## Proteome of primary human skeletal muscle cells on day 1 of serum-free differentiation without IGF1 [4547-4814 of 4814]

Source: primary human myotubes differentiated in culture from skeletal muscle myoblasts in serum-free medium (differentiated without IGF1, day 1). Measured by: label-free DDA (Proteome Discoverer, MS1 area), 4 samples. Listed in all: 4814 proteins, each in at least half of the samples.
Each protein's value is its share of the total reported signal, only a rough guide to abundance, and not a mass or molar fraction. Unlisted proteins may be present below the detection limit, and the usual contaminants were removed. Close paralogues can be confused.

| rank | gene name | name | share (ppm) |
| --- | --- | --- | --- |
| 4547 | TDP1 | Tyrosyl-DNA phosphodiesterase 1 | 9.8 |
| 4548 | TRRAP | Transformation/transcription domain-associated protein | 9.8 |
| 4549 | FBXO30 | F-box only protein 30 | 9.8 |
| 4550 | PCOLCE | Procollagen C-endopeptidase enhancer 1 | 9.8 |
| 4551 | DNMT1 | DNA (cytosine-5)-methyltransferase 1 | 9.7 |
| 4552 | XXYLT1 | Xyloside xylosyltransferase 1 | 9.7 |
| 4553 | MLYCD | Malonyl-CoA decarboxylase, mitochondrial | 9.7 |
| 4554 | LAMA1 | Laminin subunit alpha-1 | 9.7 |
| 4555 | MFN2 | Mitofusin-2 | 9.6 |
| 4556 | VWA8 | von Willebrand factor A domain-containing protein 8 | 9.6 |
| 4557 | ASAP1 | Arf-GAP with SH3 domain, ANK repeat and PH domain-containing protein 1 | 9.6 |
| 4558 | UTP14A | U3 small nucleolar RNA-associated protein 14 homolog A | 9.5 |
| 4559 | RINT1 | RAD50-interacting protein 1 | 9.4 |
| 4560 | BCAR1 | Breast cancer anti-estrogen resistance protein 1 | 9.3 |
| 4561 | CRADD | Death domain-containing protein CRADD | 9.3 |
| 4562 | MPP1 | 55 kDa erythrocyte membrane protein | 9.3 |
| 4563 | KAT7 | Histone acetyltransferase KAT7 | 9.3 |
| 4564 | NID2 | Nidogen-2 | 9.3 |
| 4565 | RCSD1 | CapZ-interacting protein | 9.3 |
| 4566 | DESI2 | Deubiquitinase DESI2 | 9.2 |
| 4567 | MRPS25 | Small ribosomal subunit protein mS25 | 9.2 |
| 4568 | ENDOG | Endonuclease G, mitochondrial | 9.2 |
| 4569 | RBM6 | RNA-binding protein 6 | 9.1 |
| 4570 | THEM6 | Protein THEM6 | 9 |
| 4571 | TAOK2 | Serine/threonine-protein kinase TAO2 | 9 |
| 4572 | ARFGEF2 | Brefeldin A-inhibited guanine nucleotide-exchange protein 2 | 9 |
| 4573 | ATAT1 | Alpha-tubulin N-acetyltransferase 1 | 9 |
| 4574 | ULK3 | Serine/threonine-protein kinase ULK3 | 9 |
| 4575 | ZBTB20 | Zinc finger and BTB domain-containing protein 20 | 8.9 |
| 4576 | GDF15 | Growth/differentiation factor 15 | 8.9 |
| 4577 | ATP9A | Probable phospholipid-transporting ATPase IIA | 8.8 |
| 4578 | SFT2D2 | Vesicle transport protein SFT2B | 8.8 |
| 4579 | TSC1 | Hamartin | 8.8 |
| 4580 | GEMIN4 | Gem-associated protein 4 | 8.8 |
| 4581 | MSMO1 | Methylsterol monooxygenase 1 | 8.8 |
| 4582 | RPL3L | Ribosomal protein uL3-like | 8.7 |
| 4583 | LONP2 | Lon protease homolog 2, peroxisomal | 8.6 |
| 4584 | UBE4B | Ubiquitin conjugation factor E4 B | 8.6 |
| 4585 | ABLIM1 | Actin-binding LIM protein 1 | 8.6 |
| 4586 | HSPA6 | Heat shock 70 kDa protein 6 | 8.6 |
| 4587 | PANX1 | Pannexin-1 | 8.5 |
| 4588 | RHOQ | Rho-related GTP-binding protein RhoQ | 8.4 |
| 4589 | CYTH3 | Cytohesin-3 | 8.4 |
| 4590 | ACTA1 | Actin, alpha skeletal muscle | 8.4 |
| 4591 | AXL | Tyrosine-protein kinase receptor UFO | 8.4 |
| 4592 | TIMM13 | Mitochondrial import inner membrane translocase subunit Tim13 | 8.4 |
| 4593 | MSTO1 | Protein misato homolog 1 | 8.3 |
| 4594 | MCUR1 | Mitochondrial calcium uniporter regulator 1 | 8.3 |
| 4595 | ABCB6 | ATP-binding cassette sub-family B member 6 | 8.3 |
| 4596 | CDK18 | Cyclin-dependent kinase 18 | 8.3 |
| 4597 | CORO6 | Coronin-6 | 8.3 |
| 4598 | RDH13 | Retinol dehydrogenase 13 | 8.2 |
| 4599 | LRRN1 | Leucine-rich repeat neuronal protein 1 | 8.2 |
| 4600 | PRPF38B | Pre-mRNA-splicing factor 38B | 8.1 |
| 4601 | ATP5IF1 | ATPase inhibitor, mitochondrial | 8.1 |
| 4602 | ANAPC1 | Anaphase-promoting complex subunit 1 | 8.1 |
| 4603 | COL11A1 | Collagen alpha-1(XI) chain | 8.1 |
| 4604 | BIRC6 | Dual E2 ubiquitin-conjugating enzyme/E3 ubiquitin-protein ligase BIRC6 | 8.1 |
| 4605 | RBCK1 | RanBP-type and C3HC4-type zinc finger-containing protein 1 | 8.1 |
| 4606 | STX10 | Syntaxin-10 | 8.1 |
| 4607 | GTF3C1 | General transcription factor 3C polypeptide 1 | 8.1 |
| 4608 | INTS11 | Integrator complex subunit 11 | 8 |
| 4609 | RAB11FIP1 | Rab11 family-interacting protein 1 | 8 |
| 4610 | RAPGEF1 | Rap guanine nucleotide exchange factor 1 | 8 |
| 4611 | CYP2J2 | Cytochrome P450 2J2 | 7.9 |
| 4612 | AJUBA | LIM domain-containing protein ajuba | 7.9 |
| 4613 | BNIP2 | BCL2/adenovirus E1B 19 kDa protein-interacting protein 2 | 7.9 |
| 4614 | DIP2C | Disco-interacting protein 2 homolog C | 7.9 |
| 4615 | RAB9B | Ras-related protein Rab-9B | 7.9 |
| 4616 | VWA5A | von Willebrand factor A domain-containing protein 5A | 7.9 |
| 4617 | MIS18BP1 | Mis18-binding protein 1 | 7.9 |
| 4618 | HSD17B7 | 3-keto-steroid reductase/17-beta-hydroxysteroid dehydrogenase 7 | 7.8 |
| 4619 | PXDC1 | PX domain-containing protein 1 | 7.8 |
| 4620 | GPAT4 | Glycerol-3-phosphate acyltransferase 4 | 7.7 |
| 4621 | CDKN1C | Cyclin-dependent kinase inhibitor 1C | 7.6 |
| 4622 | TRAFD1 | TRAF-type zinc finger domain-containing protein 1 | 7.6 |
| 4623 | DAAM2 | Disheveled-associated activator of morphogenesis 2 | 7.6 |
| 4624 | RUNX2 | Runt-related transcription factor 2 | 7.5 |
| 4625 | TMCC3 | Transmembrane and coiled-coil domain protein 3 | 7.5 |
| 4626 | GSTM4 | Glutathione S-transferase Mu 4 | 7.5 |
| 4627 | TEP1 | Telomerase protein component 1 | 7.5 |
| 4628 | IMP3 | U3 small nucleolar ribonucleoprotein protein IMP3 | 7.5 |
| 4629 | DPYSL5 | Dihydropyrimidinase-related protein 5 | 7.4 |
| 4630 | EIF4ENIF1 | Eukaryotic translation initiation factor 4E transporter | 7.4 |
| 4631 | TANC1 | Protein TANC1 | 7.4 |
| 4632 | MTHFD2 | Bifunctional methylenetetrahydrofolate dehydrogenase/cyclohydrolase, mitochondrial | 7.4 |
| 4633 | KDELR2 | ER lumen protein-retaining receptor 2 | 7.4 |
| 4634 | RGPD5 | RANBP2-like and GRIP domain-containing protein 5/6 | 7.4 |
| 4635 | FBXL20 | F-box/LRR-repeat protein 20 | 7.4 |
| 4636 | CCNDBP1 | Cyclin-D1-binding protein 1 | 7.4 |
| 4637 | DHPS | Deoxyhypusine synthase | 7.3 |
| 4638 | DYM | Dymeclin | 7.3 |
| 4639 | NOL10 | Nucleolar protein 10 | 7.3 |
| 4640 | IFFO2 | Intermediate filament family orphan 2 | 7.3 |
| 4641 | PIR | Pirin | 7.3 |
| 4642 | MYOM1 | Myomesin-1 | 7.2 |
| 4643 | GTF3C4 | General transcription factor 3C polypeptide 4 | 7.1 |
| 4644 | DPYSL4 | Dihydropyrimidinase-related protein 4 | 7.1 |
| 4645 | PYROXD2 | Pyridine nucleotide-disulfide oxidoreductase domain-containing protein 2 | 7.1 |
| 4646 | C3 | Complement C3 | 7 |
| 4647 | EPHB1 | Ephrin type-B receptor 1 | 7 |
| 4648 | ASAP3 | Arf-GAP with SH3 domain, ANK repeat and PH domain-containing protein 3 | 6.9 |
| 4649 | TNNC2 | Troponin C, skeletal muscle | 6.9 |
| 4650 | MYL3 | Myosin light chain 3 | 6.9 |
| 4651 | AP3M2 | AP-3 complex subunit mu-2 | 6.8 |
| 4652 | CMSS1 | Protein CMSS1 | 6.8 |
| 4653 | NUDT12 | NAD-capped RNA hydrolase NUDT12 | 6.8 |
| 4654 | RRP7A | Ribosomal RNA-processing protein 7 homolog A | 6.8 |
| 4655 | FGGY | FGGY carbohydrate kinase domain-containing protein | 6.8 |
| 4656 | NAV3 | Neuron navigator 3 | 6.8 |
| 4657 | TBC1D8B | TBC1 domain family member 8B | 6.8 |
| 4658 | SPIRE1 | Protein spire homolog 1 | 6.8 |
| 4659 | ABLIM3 | Actin-binding LIM protein 3 | 6.7 |
| 4660 | POLD1 | DNA polymerase delta catalytic subunit | 6.7 |
| 4661 | GPKOW | G-patch domain and KOW motifs-containing protein | 6.7 |
| 4662 | SMARCAD1 | SWI/SNF-related matrix-associated actin-dependent regulator of chromatin subfamily A containing DEAD/H box 1 | 6.7 |
| 4663 | NCK2 | Cytoplasmic protein NCK2 | 6.7 |
| 4664 | RRM2 | Ribonucleoside-diphosphate reductase subunit M2 | 6.6 |
| 4665 | KIF3A | Kinesin-like protein KIF3A | 6.6 |
| 4666 | LPCAT4 | Lysophospholipid acyltransferase LPCAT4 | 6.5 |
| 4667 | CDAN1 | Codanin-1 | 6.4 |
| 4668 | ANKRD44 | Serine/threonine-protein phosphatase 6 regulatory ankyrin repeat subunit B | 6.4 |
| 4669 | TACC2 | Transforming acidic coiled-coil-containing protein 2 | 6.4 |
| 4670 | HOMER1 | Homer protein homolog 1 | 6.4 |
| 4671 | GPD1 | Glycerol-3-phosphate dehydrogenase [NAD(+)], cytoplasmic | 6.3 |
| 4672 | ANKLE2 | Ankyrin repeat and LEM domain-containing protein 2 | 6.3 |
| 4673 | MAN2C1 | Alpha-mannosidase 2C1 | 6.3 |
| 4674 | LARP1B | La-related protein 1B | 6.2 |
| 4675 | USP13 | Ubiquitin carboxyl-terminal hydrolase 13 | 6.2 |
| 4676 | NOL11 | Nucleolar protein 11 | 6.2 |
| 4677 | NFX1 | Transcriptional repressor NF-X1 | 6.1 |
| 4678 | PTBP2 | Polypyrimidine tract-binding protein 2 | 6.1 |
| 4679 | IPO4 | Importin-4 | 6.1 |
| 4680 | TXLNB | Beta-taxilin | 6 |
| 4681 | FCSK | L-fucose kinase | 5.9 |
| 4682 | PPP1R12B | Protein phosphatase 1 regulatory subunit 12B | 5.9 |
| 4683 | MEF2C | Myocyte-specific enhancer factor 2C | 5.8 |
| 4684 | SMTN | Smoothelin | 5.8 |
| 4685 | MYH1 | Myosin-1 | 5.8 |
| 4686 | RFX1 | MHC class II regulatory factor RFX1 | 5.8 |
| 4687 | UBE2E2 | Ubiquitin-conjugating enzyme E2 E2 | 5.7 |
| 4688 | NISCH | Nischarin | 5.7 |
| 4689 | SIK3 | Serine/threonine-protein kinase SIK3 | 5.6 |
| 4690 | VPS37C | Vacuolar protein sorting-associated protein 37C | 5.6 |
| 4691 | MYH4 | Myosin-4 | 5.6 |
| 4692 | ANKRD2 | Ankyrin repeat domain-containing protein 2 | 5.6 |
| 4693 | NT5C3A | Cytosolic 5'-nucleotidase 3A | 5.6 |
| 4694 | URM1 | Ubiquitin-related modifier 1 | 5.5 |
| 4695 | DBI | Acyl-CoA-binding protein | 5.5 |
| 4696 | B3GALT6 | Beta-1,3-galactosyltransferase 6 | 5.5 |
| 4697 | CLDN5 | Claudin-5 | 5.4 |
| 4698 | STAG1 | Cohesin subunit SA-1 | 5.4 |
| 4699 | UBAP2 | Ubiquitin-associated protein 2 | 5.4 |
| 4700 | ENPP4 | Bis(5'-adenosyl)-triphosphatase ENPP4 | 5.4 |
| 4701 | MTMR12 | Myotubularin-related protein 12 | 5.4 |
| 4702 | ABI3BP | Target of Nesh-SH3 | 5.4 |
| 4703 | ATP5F1D | ATP synthase F(1) complex subunit delta, mitochondrial | 5.3 |
| 4704 | ACOT11 | Acyl-coenzyme A thioesterase 11 | 5.2 |
| 4705 | PHPT1 | 14 kDa phosphohistidine phosphatase | 5.1 |
| 4706 | DOK3 | Docking protein 3 | 5 |
| 4707 | PACSIN1 | Protein kinase C and casein kinase substrate in neurons protein 1 | 5 |
| 4708 | TBC1D4 | TBC1 domain family member 4 | 4.8 |
| 4709 | DMPK | Myotonin-protein kinase | 4.8 |
| 4710 | PROB1 | Proline-rich basic protein 1 | 4.7 |
| 4711 | OXSM | 3-oxoacyl-[acyl-carrier-protein] synthase, mitochondrial | 4.7 |
| 4712 | VCPIP1 | Deubiquitinating protein VCPIP1 | 4.6 |
| 4713 | RNF123 | E3 ubiquitin-protein ligase RNF123 | 4.6 |
| 4714 | ITGB7 | Integrin beta-7 | 4.6 |
| 4715 | MYBPH | Myosin-binding protein H | 4.6 |
| 4716 | BRAF | Serine/threonine-protein kinase B-raf | 4.5 |
| 4717 | MFN1 | Mitofusin-1 | 4.5 |
| 4718 | PPL | Periplakin | 4.5 |
| 4719 | DNAAF5 | Dynein axonemal assembly factor 5 | 4.5 |
| 4720 | PRKG1 | cGMP-dependent protein kinase 1 | 4.4 |
| 4721 | SH3BGR | SH3 domain-binding glutamic acid-rich protein | 4.3 |
| 4722 | L2HGDH | L-2-hydroxyglutarate dehydrogenase, mitochondrial | 4.3 |
| 4723 | GSDMA | Gasdermin-A | 4.3 |
| 4724 | HSD17B8 | (3R)-3-hydroxyacyl-CoA dehydrogenase | 4.3 |
| 4725 | ATP1B4 | Protein ATP1B4 | 4.3 |
| 4726 | PGAM2 | Phosphoglycerate mutase 2 | 4.2 |
| 4727 | ALPK3 | Alpha-protein kinase 3 | 4.2 |
| 4728 | ZFAND2B | AN1-type zinc finger protein 2B | 4.2 |
| 4729 | ATF7 | Cyclic AMP-dependent transcription factor ATF-7 | 4.1 |
| 4730 | REEP1 | Receptor expression-enhancing protein 1 | 4.1 |
| 4731 | SMARCD3 | SWI/SNF-related matrix-associated actin-dependent regulator of chromatin subfamily D member 3 | 4.1 |
| 4732 | YTHDF1 | YTH domain-containing family protein 1 | 4 |
| 4733 | SCD | Stearoyl-CoA desaturase | 4 |
| 4734 | PLXNA3 | Plexin-A3 | 4 |
| 4735 | STAC3 | SH3 and cysteine-rich domain-containing protein 3 | 3.9 |
| 4736 | ZYG11B | Protein zyg-11 homolog B | 3.9 |
| 4737 | AZGP1 | Zinc-alpha-2-glycoprotein | 3.9 |
| 4738 | LDB3 | LIM domain-binding protein 3 | 3.8 |
| 4739 | ORM1 | Alpha-1-acid glycoprotein 1 | 3.8 |
| 4740 | KYAT1 | Kynurenine--oxoglutarate transaminase 1 | 3.8 |
| 4741 | MYOG | Myogenin | 3.7 |
| 4742 | MAEA | E3 ubiquitin-protein transferase MAEA | 3.7 |
| 4743 | CA3 | Carbonic anhydrase 3 | 3.7 |
| 4744 | AVL9 | Late secretory pathway protein AVL9 homolog | 3.7 |
| 4745 | GOLPH3L | Golgi phosphoprotein 3-like | 3.6 |
| 4746 | EVL | Ena/VASP-like protein | 3.6 |
| 4747 | GMPR | GMP reductase 1 | 3.6 |
| 4748 | PRKAA2 | 5'-AMP-activated protein kinase catalytic subunit alpha-2 | 3.6 |
| 4749 | CARNS1 | Carnosine synthase 1 | 3.6 |
| 4750 | UCKL1 | Uridine-cytidine kinase-like 1 | 3.6 |
| 4751 | THTPA | Thiamine-triphosphatase | 3.5 |
| 4752 | SLC27A3 | Long-chain fatty acid transport protein 3 | 3.5 |
| 4753 | QPRT | Nicotinate-nucleotide pyrophosphorylase [carboxylating] | 3.4 |
| 4754 | JPH1 | Junctophilin-1 | 3.4 |
| 4755 | TPCN1 | Two pore channel protein 1 | 3.4 |
| 4756 | ZNFX1 | NFX1-type zinc finger-containing protein 1 | 3.4 |
| 4757 | C3orf38 | Uncharacterized protein C3orf38 | 3.3 |
| 4758 | NCCRP1 | F-box only protein 50 | 3.3 |
| 4759 | AKAP11 | A-kinase anchor protein 11 | 3.3 |
| 4760 | MTHFS | 5-formyltetrahydrofolate cyclo-ligase | 3.3 |
| 4761 | SEMG2 | Semenogelin-2 | 3.2 |
| 4762 | MYL5 | Myosin light chain 5 | 3.2 |
| 4763 | FADS2 | Acyl-CoA 6-desaturase | 3.1 |
| 4764 | KLHL30 | Kelch-like protein 30 | 3.1 |
| 4765 | COX15 | Heme A synthase COX15 | 3.1 |
| 4766 | HSPB2 | Heat shock protein beta-2 | 3 |
| 4767 | ADPRHL1 | Inactive ADP-ribosyltransferase ARH2 | 2.9 |
| 4768 | LAMA5 | Laminin subunit alpha-5 | 2.9 |
| 4769 | ARL6IP6 | ADP-ribosylation factor-like protein 6-interacting protein 6 | 2.9 |
| 4770 | LRRC1 | Leucine-rich repeat-containing protein 1 | 2.9 |
| 4771 | PNMA1 | Paraneoplastic antigen Ma1 | 2.9 |
| 4772 | PJA2 | E3 ubiquitin-protein ligase Praja-2 | 2.8 |
| 4773 | AGRN | Agrin | 2.8 |
| 4774 | MACO1 | Macoilin | 2.8 |
| 4775 | PNMA2 | Paraneoplastic antigen Ma2 | 2.6 |
| 4776 | FASTKD2 | FAST kinase domain-containing protein 2, mitochondrial | 2.6 |
| 4777 | TPD52L1 | Tumor protein D53 | 2.6 |
| 4778 | ERBB2 | Receptor tyrosine-protein kinase erbB-2 | 2.5 |
| 4779 | PXK | PX domain-containing protein kinase-like protein | 2.5 |
| 4780 | SERPINF1 | Pigment epithelium-derived factor | 2.5 |
| 4781 | EFHD1 | EF-hand domain-containing protein D1 | 2.4 |
| 4782 | FOLR1 | Folate receptor alpha | 2.4 |
| 4783 | CRIM1 | Cysteine-rich motor neuron 1 protein | 2.3 |
| 4784 | UTP14C | U3 small nucleolar RNA-associated protein 14 homolog C | 2.2 |
| 4785 | DCLK2 | Serine/threonine-protein kinase DCLK2 | 2.2 |
| 4786 | PYGM | Glycogen phosphorylase, muscle form | 2.2 |
| 4787 | SH2B2 | SH2B adapter protein 2 | 2.2 |
| 4788 | UTP20 | Small subunit processome component 20 homolog | 2.1 |
| 4789 | APAF1 | Apoptotic protease-activating factor 1 | 2.1 |
| 4790 | ANK3 | Ankyrin-3 | 2 |
| 4791 | FHL3 | Four and a half LIM domains protein 3 | 1.9 |
| 4792 | LGALS7 | Galectin-7 | 1.9 |
| 4793 | SMARCD2 | SWI/SNF-related matrix-associated actin-dependent regulator of chromatin subfamily D member 2 | 1.9 |
| 4794 | ZZEF1 | Zinc finger ZZ-type and EF-hand domain-containing protein 1 | 1.8 |
| 4795 | POF1B | Protein POF1B | 1.7 |
| 4796 | ARAF | Serine/threonine-protein kinase A-Raf | 1.7 |
| 4797 | KIDINS220 | Kinase D-interacting substrate of 220 kDa | 1.6 |
| 4798 | AFAP1L1 | Actin filament-associated protein 1-like 1 | 1.5 |
| 4799 | NAA30 | N-alpha-acetyltransferase 30 | 1.5 |
| 4800 | MTHFR | Methylenetetrahydrofolate reductase (NADPH) | 1.5 |
| 4801 | H2AX | Histone H2AX | 1.3 |
| 4802 | PDE2A | cGMP-dependent 3',5'-cyclic phosphodiesterase | 1.3 |
| 4803 | KCNN3 | Small conductance calcium-activated potassium channel protein 3 | 1.2 |
| 4804 | HRC | Sarcoplasmic reticulum histidine-rich calcium-binding protein | 1.2 |
| 4805 | HEATR3 | HEAT repeat-containing protein 3 | 1.1 |
| 4806 | NPNT | Nephronectin | 1.1 |
| 4807 | WWTR1 | WW domain-containing transcription regulator protein 1 | 0.79 |
| 4808 | ITGB1BP2 | Integrin beta-1-binding protein 2 | 0.77 |
| 4809 | ARPP21 | cAMP-regulated phosphoprotein 21 | 0.76 |
| 4810 | COL15A1 | Collagen alpha-1(XV) chain | 0.61 |
| 4811 | C1orf198 | Uncharacterized protein C1orf198 | 0.43 |
| 4812 | TNNI2 | Troponin I, fast skeletal muscle | 0.34 |
| 4813 | DTNA | Dystrobrevin alpha | 0.34 |
| 4814 | SRL | Sarcalumenin | 0.32 |